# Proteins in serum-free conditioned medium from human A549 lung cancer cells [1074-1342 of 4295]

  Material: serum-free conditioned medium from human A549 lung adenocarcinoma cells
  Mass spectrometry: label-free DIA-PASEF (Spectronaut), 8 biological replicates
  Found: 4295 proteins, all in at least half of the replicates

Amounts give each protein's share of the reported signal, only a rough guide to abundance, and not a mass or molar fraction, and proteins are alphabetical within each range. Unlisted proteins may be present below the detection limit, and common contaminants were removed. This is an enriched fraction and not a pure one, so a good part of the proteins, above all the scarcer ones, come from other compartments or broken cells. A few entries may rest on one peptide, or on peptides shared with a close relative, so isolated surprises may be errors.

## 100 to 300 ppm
Gene	Protein id	Description	Annotated in
ABI1	Q8IZP0	Abl interactor 1	cytoplasm and nucleus
ACAT1	P24752	Acetyl-CoA acetyltransferase, mitochondrial	mitochondrion
AIMP2	Q13155	Aminoacyl tRNA synthase complex-interacting multifunctional protein 2	cytoplasm and cytosol
ANGPTL4	Q9BY76	Angiopoietin-related protein 4	secreted and extracellular space
ANTXR1	Q9H6X2	Anthrax toxin receptor 1	cell membrane and cell projection
ANXA4	P09525	Annexin A4	zymogen granule membrane
ARHGEF1	Q92888	Rho guanine nucleotide exchange factor 1	cytoplasm and membrane
ARPC1A	Q92747	Actin-related protein 2/3 complex subunit 1A	cytoplasm and cytoskeleton
ARPIN	Q7Z6K5	Arpin	cell projection and lamellipodium
ARSA	P15289	Arylsulfatase A	endoplasmic reticulum and lysosome
ATIC	P31939	Bifunctional purine biosynthesis protein ATIC	cytoplasm and cytosol
BCAP31	P51572	B-cell receptor-associated protein 31	endoplasmic reticulum
BZW2	Q9Y6E2	eIF5-mimic protein 1	cytoplasm
CAPRIN1	Q14444	Caprin-1	cytoplasm and cytoplasmic ribonucleoprotein granule
CAPZA2	P47755	F-actin-capping protein subunit alpha-2	
CDC42	P60953	Cell division control protein 42 homolog	cell membrane and cytoplasm
CEACAM6	P40199	Cell adhesion molecule CEACAM6	cell membrane and apical cell membrane
CELSR2	Q9HCU4	Cadherin EGF LAG seven-pass G-type receptor 2	cell membrane
CLN5	O75503	Bis(monoacylglycero)phosphate synthase CLN5	lysosome and membrane
COL11A1	P12107	Collagen alpha-1(XI) chain	secreted and extracellular space
COL12A1	Q99715	Collagen alpha-1(XII) chain	secreted and extracellular space
CRELD1	Q96HD1	Protein disulfide isomerase CRELD1	membrane
CTPS1	P17812	CTP synthase 1	cytoplasm and cytosol
CXCL1	P09341	Growth-regulated alpha protein	secreted
DBN1	Q16643	Drebrin	cytoplasm and cell projection
DDR1	Q08345	Epithelial discoidin domain-containing receptor 1	cell membrane and secreted
DDX21	Q9NR30	Nucleolar RNA helicase 2	nucleus and nucleolus
DENR	O43583	Density-regulated protein	cytoplasm
DNM2	P50570	Dynamin-2	cytoplasm and cytoskeleton
DOCK7	Q96N67	Dedicator of cytokinesis protein 7	cell projection and axon
ECI1	P42126	Enoyl-CoA delta isomerase 1, mitochondrial	mitochondrion
EIF4G2	P78344	Eukaryotic translation initiation factor 4 gamma 2	
EPS8L2	Q9H6S3	Epidermal growth factor receptor kinase substrate 8-like protein 2	cytoplasm and cell projection
FAM107B	Q9H098	Protein FAM107B	
FST	P19883	Follistatin	secreted and nucleus
FXR2	P51116	RNA-binding protein FXR2	cytoplasm and cytoplasmic ribonucleoprotein granule
GBP1	P32455	Guanylate-binding protein 1	cytoplasmic vesicle membrane and Golgi
GCNT3	O95395	Beta-1,3-galactosyl-O-glycosyl-glycoprotein beta-1,6-N-acetylglucosaminyltransferase 3	Golgi
GDF15	Q99988	Growth/differentiation factor 15	secreted
GFPT1	Q06210	Glutamine--fructose-6-phosphate aminotransferase [isomerizing] 1	
GNAS	P63092	Guanine nucleotide-binding protein G(s) subunit alpha isoforms short	cell membrane
H2AZ1/H2AZ2	P0C0S5	Histone H2A.Z	nucleus and chromosome
HADH	Q16836	Hydroxyacyl-coenzyme A dehydrogenase, mitochondrial	mitochondrion
HAGH	Q16775	Hydroxyacylglutathione hydrolase, mitochondrial	mitochondrion and cytoplasm
HEBP2	Q9Y5Z4	Heme-binding protein 2	cytoplasm and mitochondrion
HINT2	Q9BX68	Adenosine 5'-monophosphoramidase HINT2	mitochondrion
HS6ST1	O60243	Heparan-sulfate 6-O-sulfotransferase 1	membrane
HSPBP1	Q9NZL4	Hsp70-binding protein 1	
IDI1	Q13907	Isopentenyl-diphosphate Delta-isomerase 1	peroxisome
KHDRBS1	Q07666	KH domain-containing, RNA-binding, signal transduction-associated protein 1	nucleus and cytoplasm
KIF21A	Q7Z4S6	Kinesin-like protein KIF21A	cytoplasm and cytoskeleton
KTN1	Q86UP2	Kinectin	endoplasmic reticulum
LARP1	Q6PKG0	La-related protein 1	cytoplasm and cytoplasmic granule
LGALS3	P17931	Galectin-3	cytoplasm and nucleus
LPP	Q93052	Lipoma-preferred partner	nucleus and cytoplasm
LRP1	Q07954	Prolow-density lipoprotein receptor-related protein 1	cell membrane and membrane
MELTF	P08582	Melanotransferrin	cell membrane
MGAT2	Q10469	Alpha-1,6-mannosyl-glycoprotein 2-beta-N-acetylglucosaminyltransferase	Golgi
MIEN1	Q9BRT3	Migration and invasion enhancer 1	cytoplasm and cytosol
MT1E	P04732	Metallothionein-1E	
MXRA8	Q9BRK3	Matrix remodeling-associated protein 8	cell membrane and cell junction
MYDGF	Q969H8	Myeloid-derived growth factor	secreted and endoplasmic reticulum
NANS	Q9NR45	N-acetylneuraminate-9-phosphate synthase	
NAP1L4	Q99733	Nucleosome assembly protein 1-like 4	nucleus and cytoplasm
NIT1	Q86X76	Deaminated glutathione amidase	mitochondrion and cytoplasm
NOP2	P46087	28S rRNA (cytosine(4447)-C(5))-methyltransferase	nucleus and nucleolus
NT5C	Q8TCD5	5'(3')-deoxyribonucleotidase, cytosolic type	cytoplasm
NT5C2	P49902	Cytosolic purine 5'-nucleotidase	cytoplasm and cytosol
NT5E	P21589	5'-nucleotidase	cell membrane
NTS	P30990	Neurotensin/neuromedin N	secreted and cytoplasmic vesicle
OAF	Q86UD1	Out at first protein homolog	
OLFML3	Q9NRN5	Olfactomedin-like protein 3	secreted
PBDC1	Q9BVG4	Protein PBDC1	
PDE3A	Q14432	cGMP-inhibited 3',5'-cyclic phosphodiesterase 3A	membrane and cytoplasm
PFDN4	Q9NQP4	Prefoldin subunit 4	nucleus and cytoplasm
PGRMC1	O00264	Membrane-associated progesterone receptor component 1	microsome membrane and smooth endoplasmic reticulum membrane
PLPBP	O94903	Pyridoxal phosphate homeostasis protein	
PNPO	Q9NVS9	Pyridoxine-5'-phosphate oxidase	
PPIAL4G	P0DN37	Peptidyl-prolyl cis-trans isomerase A-like 4G	cytoplasm
PPIF	P30405	Peptidyl-prolyl cis-trans isomerase F, mitochondrial	mitochondrion
PPP2R2A	P63151	Serine/threonine-protein phosphatase 2A 55 kDa regulatory subunit B alpha isoform	
PPP5C	P53041	Serine/threonine-protein phosphatase 5	nucleus and cytoplasm
PRMT3	O60678	Protein arginine N-methyltransferase 3	cytoplasm and cytosol
PROS1	P07225	Vitamin K-dependent protein S	secreted
PRPSAP2	O60256	Phosphoribosyl pyrophosphate synthase-associated protein 2	
PRX	Q9BXM0	Periaxin	cell membrane and nucleus
PSMA2	P25787	Proteasome subunit alpha type-2	cytoplasm and nucleus
PSMC4	P43686	26S proteasome regulatory subunit 6B	cytoplasm and nucleus
PSMC5	P62195	26S proteasome regulatory subunit 8	cytoplasm and nucleus
PSMD14	O00487	26S proteasome non-ATPase regulatory subunit 14	
PSMD4	P55036	26S proteasome non-ATPase regulatory subunit 4	
PSMD6	Q15008	26S proteasome non-ATPase regulatory subunit 6	
PSMG4	Q5JS54	Proteasome assembly chaperone 4	
PTMA	P06454	Prothymosin alpha	nucleus
RBBP7	Q16576	Histone-binding protein RBBP7	nucleus
RIDA	P52758	2-iminobutanoate/2-iminopropanoate deaminase	cytoplasm and nucleus
RILPL1	Q5EBL4	RILP-like protein 1	cytoplasm and cytosol
RNASET2	O00584	Ribonuclease T2	secreted and lysosome
RO60	P10155	RNA-binding protein RO60	cytoplasm
RPL13A	P40429	Large ribosomal subunit protein uL13	cytoplasm
RPL5	P46777	Large ribosomal subunit protein uL18	cytoplasm and nucleus
RPS10	P46783	Small ribosomal subunit protein eS10	cytoplasm and nucleus
RPS11	P62280	Small ribosomal subunit protein uS17	cytoplasm and nucleus
RPS12	P25398	Small ribosomal subunit protein eS12	cytoplasm and nucleus
RPS18	P62269	Small ribosomal subunit protein uS13	cytoplasm
RPS25	P62851	Small ribosomal subunit protein eS25	cytoplasm
RRAS	P10301	Ras-related protein R-Ras	cell membrane
SARS1	P49591	Serine--tRNA ligase, cytoplasmic	cytoplasm and nucleus
SBDS	Q9Y3A5	Ribosome maturation protein SBDS	cytoplasm and nucleus
SPARCL1	Q14515	SPARC-like protein 1	secreted and extracellular space
SRM	P19623	Spermidine synthase	
SRSF1	Q07955	Serine/arginine-rich splicing factor 1	cytoplasm and nucleus
SRSF7	Q16629	Serine/arginine-rich splicing factor 7	nucleus and cytoplasm
STAT1	P42224	Signal transducer and activator of transcription 1-alpha/beta	cytoplasm and nucleus
SUPT16H	Q9Y5B9	FACT complex subunit SPT16	nucleus and chromosome
SYPL1	Q16563	Synaptophysin-like protein 1	cytoplasmic vesicle membrane and melanosome
TMOD3	Q9NYL9	Tropomodulin-3	cytoplasm and cytoskeleton
TPD52L2	O43399	Tumor protein D54	
TSNAX	Q99598	Translin-associated protein X	cytoplasm and perinuclear region
TSPAN14	Q8NG11	Tetraspanin-14	cell membrane
TTC1	Q99614	Tetratricopeptide repeat protein 1	
TUBB3	Q13509	Tubulin beta-3 chain	cytoplasm and cytoskeleton
TWF1	Q12792	Twinfilin-1	cytoplasm and cytoskeleton
TWSG1	Q9GZX9	Twisted gastrulation protein homolog 1	secreted
UBE2E3	Q969T4	Ubiquitin-conjugating enzyme E2 E3	nucleus and cytoplasm
UBFD1	O14562	Ubiquitin domain-containing protein UBFD1	
UBQLN1	Q9UMX0	Ubiquilin-1	cytoplasm and nucleus
UQCC3	Q6UW78	Ubiquinol-cytochrome-c reductase complex assembly factor 3	mitochondrion
VPS25	Q9BRG1	Vacuolar protein-sorting-associated protein 25	cytoplasm and endosome membrane
WDR12	Q9GZL7	Ribosome biogenesis protein WDR12	nucleus and nucleolus
XPO1	O14980	Exportin-1	cytoplasm and nucleus

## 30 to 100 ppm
Gene	Protein id	Name	Annotated in
ABHD14B	Q96IU4	Putative protein-lysine deacylase ABHD14B	cytoplasm and nucleus
ACADVL	P49748	Very long-chain specific acyl-CoA dehydrogenase, mitochondrial	mitochondrion
ACAT2	Q9BWD1	Acetyl-CoA acetyltransferase, cytosolic	cytoplasm and cytosol
ACTR1A	P61163	Alpha-centractin	cytoplasm and cytoskeleton
ADISSP	Q9GZN8	Adipose-secreted signaling protein	secreted
ADK	P55263	Adenosine kinase	nucleus and cytoplasm
AIFM1	O95831	Apoptosis-inducing factor 1, mitochondrial	mitochondrion and cytoplasm
ARL8A/ARL8B	Q96BM9	ADP-ribosylation factor-like protein 8A	late endosome membrane and lysosome
ASS1	P00966	Argininosuccinate synthase	cytoplasm and cytosol
ATOX1	O00244	Copper transport protein ATOX1	
ATXN2L	Q8WWM7	Ataxin-2-like protein	membrane and cytoplasm
BHMT	Q93088	Betaine--homocysteine S-methyltransferase 1	cytoplasm and cytosol
CAV1	Q03135	Caveolin-1	Golgi and cell membrane
CBX1	P83916	Chromobox protein homolog 1	nucleus
CCDC25	Q86WR0	Coiled-coil domain-containing protein 25	cell membrane and endomembrane system
CCL2	P13500	C-C motif chemokine 2	secreted
CCS	O14618	Copper chaperone for superoxide dismutase	cytoplasm
CD63	P08962	CD63 antigen	cell membrane and lysosome
CDK1	P06493	Cyclin-dependent kinase 1	nucleus and cytoplasm
CFAP20	Q9Y6A4	Cilia- and flagella-associated protein 20	nucleus and cytoplasm
CHST3	Q7LGC8	Carbohydrate sulfotransferase 3	Golgi
CLTB	P09497	Clathrin light chain B	cytoplasmic vesicle membrane and membrane
COL6A3	P12111	Collagen alpha-3(VI) chain	secreted and extracellular space
COPE	O14579	Coatomer subunit epsilon	cytoplasm and Golgi
CPS1	P31327	Carbamoyl-phosphate synthase [ammonia], mitochondrial	mitochondrion and nucleus
CRIPT	Q9P021	Cysteine-rich PDZ-binding protein	cytoplasm and synapse
CSTF2	P33240	Cleavage stimulation factor subunit 2	nucleus
CZIB	Q9NWV4	CXXC motif containing zinc binding protein	
DAZAP1	Q96EP5	DAZ-associated protein 1	cytoplasm and nucleus
DDX46	Q7L014	Probable ATP-dependent RNA helicase DDX46	nucleus and cajal body
DEFB1	P60022	Beta-defensin 1	secreted and membrane
DNAJA2	O60884	DnaJ homolog subfamily A member 2	membrane
DYNLRB1	Q9NP97	Dynein light chain roadblock-type 1	cytoplasm and cytoskeleton
EFNA5	P52803	Ephrin-A5	cell membrane and membrane
EFTUD2	Q15029	116 kDa U5 small nuclear ribonucleoprotein component	nucleus
EIF3D	O15371	Eukaryotic translation initiation factor 3 subunit D	cytoplasm
EIF3E	P60228	Eukaryotic translation initiation factor 3 subunit E	cytoplasm and nucleus
EIF3I	Q13347	Eukaryotic translation initiation factor 3 subunit I	cytoplasm
ETFA	P13804	Electron transfer flavoprotein subunit alpha, mitochondrial	mitochondrion
F11R	Q9Y624	Junctional adhesion molecule A	cell junction and tight junction
FKBP2	P26885	Peptidyl-prolyl cis-trans isomerase FKBP2	endoplasmic reticulum
FLYWCH2	Q96CP2	FLYWCH family member 2	
FZD7/FZD2	O75084	Frizzled-7	cell membrane and endosome membrane
GFUS	Q13630	GDP-L-fucose synthase	
GLG1	Q92896	Golgi apparatus protein 1	Golgi and cytoplasm
GNG12	Q9UBI6	Guanine nucleotide-binding protein G(I)/G(S)/G(O) subunit gamma-12	cell membrane
HAPLN1	P10915	Hyaluronan and proteoglycan link protein 1	secreted and extracellular space
HDGFL3	Q9Y3E1	Hepatoma-derived growth factor-related protein 3	nucleus
HIBADH	P31937	3-hydroxyisobutyrate dehydrogenase, mitochondrial	mitochondrion
HMGN3	Q15651	High mobility group nucleosome-binding domain-containing protein 3	nucleus
HNRNPAB	Q99729	Heterogeneous nuclear ribonucleoprotein A/B	nucleus and cytoplasm
IARS2	Q9NSE4	Isoleucine--tRNA ligase, mitochondrial	mitochondrion
IDE	P14735	Insulin-degrading enzyme	cytoplasm and cytosol
IMPA1	P29218	Inositol monophosphatase 1	cytoplasm
IRF2BPL	Q9H1B7	Probable E3 ubiquitin-protein ligase IRF2BPL	nucleus
IRS1	P35568	Insulin receptor substrate 1	cytoplasm and nucleus
IST1	P53990	IST1 homolog	cytoplasmic vesicle and cytoplasm
ISYNA1	Q9NPH2	Inositol-3-phosphate synthase 1	cytoplasm
LGALSL	Q3ZCW2	Galectin-related protein	
LIMS1	P48059	LIM and senescent cell antigen-like-containing domain protein 1	cell junction and focal adhesion
LIPA	P38571	Lysosomal acid lipase/cholesteryl ester hydrolase	lysosome
LIPH	Q8WWY8	Lipase member H	secreted and cell membrane
LRP5	O75197	Low-density lipoprotein receptor-related protein 5	membrane and endoplasmic reticulum
LRP6	O75581	Low-density lipoprotein receptor-related protein 6	cell membrane and endoplasmic reticulum
METRN	Q9UJH8	Meteorin	secreted
MLEC	Q14165	Malectin	endoplasmic reticulum
MRRF	Q96E11	Ribosome-recycling factor, mitochondrial	mitochondrion
NAA15	Q9BXJ9	N-alpha-acetyltransferase 15, NatA auxiliary subunit	cytoplasm and nucleus
NAA25	Q14CX7	N-alpha-acetyltransferase 25, NatB auxiliary subunit	cytoplasm
NAE1	Q13564	NEDD8-activating enzyme E1 regulatory subunit	cell membrane
NAGA	P17050	Alpha-N-acetylgalactosaminidase	lysosome
NAPA	P54920	Alpha-soluble NSF attachment protein	cell membrane
NECTIN3	Q9NQS3	Nectin-3	cell membrane and postsynaptic cell membrane
NNMT	P40261	Nicotinamide N-methyltransferase	cytoplasm
NOTCH2	Q04721	Neurogenic locus notch homolog protein 2	cell membrane and nucleus
NQO2	P16083	Ribosyldihydronicotinamide dehydrogenase [quinone]	cytoplasm
NUP93	Q8N1F7	Nuclear pore complex protein Nup93	nucleus and nuclear pore complex
PCDH9	Q9HC56	Protocadherin-9	cell membrane
PCOLCE	Q15113	Procollagen C-endopeptidase enhancer 1	secreted
PDGFB	P01127	Platelet-derived growth factor subunit B	secreted
PGM2	Q96G03	Phosphopentomutase	cytoplasm and cytosol
PHF5A	Q7RTV0	PHD finger-like domain-containing protein 5A	nucleus
PHGDH	O43175	D-3-phosphoglycerate dehydrogenase	
PIR	O00625	Pirin	nucleus and cytoplasm
PITPNA	Q00169	Phosphatidylinositol transfer protein alpha isoform	cytoplasm and nucleus
PLS1	Q14651	Plastin-1	cytoplasm and cell projection
POLE3	Q9NRF9	DNA polymerase epsilon subunit 3	nucleus
POSTN	Q15063	Periostin	Golgi and secreted
POTEF	A5A3E0	POTE ankyrin domain family member F	cytoplasm and cell cortex
PPIL1	Q9Y3C6	Peptidyl-prolyl cis-trans isomerase-like 1	nucleus
PPM1B	O75688	Protein phosphatase 1B	cytoplasm and cytosol
PPM1G	O15355	Protein phosphatase 1G	cytoplasm and membrane
PPME1	Q9Y570	Protein phosphatase methylesterase 1	
PREP	P48147	Prolyl endopeptidase	cytoplasm
PRPS1	P60891	Ribose-phosphate pyrophosphokinase 1	
PSMD1	Q99460	26S proteasome non-ATPase regulatory subunit 1	
PSMD5	Q16401	26S proteasome non-ATPase regulatory subunit 5	
PSMD8	P48556	26S proteasome non-ATPase regulatory subunit 8	
PSMF1	Q92530	Proteasome inhibitor PI31 subunit	cytoplasm and endoplasmic reticulum
PTPRG	P23470	Receptor-type tyrosine-protein phosphatase gamma	membrane
PUDP	Q08623	Pseudouridine-5'-phosphatase	
RBBP9	O75884	Serine hydrolase RBBP9	
RPAP3	Q9H6T3	RNA polymerase II-associated protein 3	
RPS13	P62277	Small ribosomal subunit protein uS15	cytoplasm and nucleus
RPS15	P62841	Small ribosomal subunit protein uS19	cytoplasm
RPS23	P62266	Small ribosomal subunit protein uS12	cytoplasm and cytosol
RPS7	P62081	Small ribosomal subunit protein eS7	cytoplasm and cytoskeleton
RRM1	P23921	Ribonucleoside-diphosphate reductase large subunit	cytoplasm
RTRAF	Q9Y224	RNA transcription, translation and transport factor protein	nucleus and cytoplasm
S100P	P25815	Protein S100-P	nucleus and cytoplasm
SAFB2	Q14151	Scaffold attachment factor B2	cytoplasm and nucleus
SEC23A	Q15436	Protein transport protein Sec23A	cytoplasmic vesicle and copii-coated vesicle membrane
SEC31A	O94979	Protein transport protein Sec31A	cytoplasm and cytoplasmic vesicle
SEMA3B	Q13214	Semaphorin-3B	secreted and endoplasmic reticulum
SEPHS1	P49903	Selenide, water dikinase 1	cell membrane and nucleus
SEZ6L2	Q6UXD5	Seizure 6-like protein 2	cell membrane and endoplasmic reticulum
SF3A2	Q15428	Splicing factor 3A subunit 2	nucleus
SIAE	Q9HAT2	Sialate O-acetylesterase	lysosome and cytoplasm
SKIC8	Q9GZS3	Superkiller complex protein 8	nucleus and cytoplasm
SLC12A2	P55011	Solute carrier family 12 member 2	basolateral cell membrane
SLC38A10	Q9HBR0	Solute carrier family 38 member 10	membrane
SLPI	P03973	Antileukoproteinase	secreted
SMARCC2	Q8TAQ2	SWI/SNF complex subunit SMARCC2	nucleus
SNU13	P55769	NHP2-like protein 1	nucleus and nucleolus
SPAG9	O60271	C-Jun-amino-terminal kinase-interacting protein 4	cytoplasm and perinuclear region
SRXN1	Q9BYN0	Sulfiredoxin-1	cytoplasm
TCOF1	Q13428	Treacle protein	nucleus and nucleolus
TES	Q9UGI8	Testin	cytoplasm and cell junction
THOP1	P52888	Thimet oligopeptidase	cytoplasm
TIAL1	Q01085	Nucleolysin TIAR	nucleus and cytoplasm
TJP1	Q07157	Tight junction protein 1	cell membrane and cell junction
TXNDC12	O95881	Thioredoxin domain-containing protein 12	endoplasmic reticulum
UBE2R2	Q712K3	Ubiquitin-conjugating enzyme E2 R2	
UFD1	Q92890	Ubiquitin recognition factor in ER-associated degradation protein 1	nucleus and cytoplasm
USP14	P54578	Ubiquitin carboxyl-terminal hydrolase 14	cytoplasm and cell membrane
VAPA	Q9P0L0	Vesicle-associated membrane protein-associated protein A	endoplasmic reticulum and cell membrane
VBP1	P61758	Prefoldin subunit 3	cytoplasm and nucleus
YBX3	P16989	Y-box-binding protein 3	cytoplasm and nucleus